== Francisella tularensis FTN_1749 – Acyltransferase ==

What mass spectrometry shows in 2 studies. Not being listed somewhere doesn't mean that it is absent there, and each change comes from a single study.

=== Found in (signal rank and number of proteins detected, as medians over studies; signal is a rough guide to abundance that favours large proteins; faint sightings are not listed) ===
cultured cells [no. 560 of 1300 (1 study)]

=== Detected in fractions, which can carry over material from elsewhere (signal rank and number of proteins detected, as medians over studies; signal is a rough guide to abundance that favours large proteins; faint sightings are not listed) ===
cultured cells, membranes [no. 150 of 1100 (1 study)]

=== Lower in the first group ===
membrane-enriched fraction of Francisella tularensis subsp. novicida U112 cultures | lpxD1 null mutant vs wild type, both at 18 °C | 1.6× (n=3)
membrane-enriched fraction of Francisella tularensis subsp. novicida U112 cultures | lpxD1 null mutant vs wild type, both at 21 °C | 1.8× (n=3)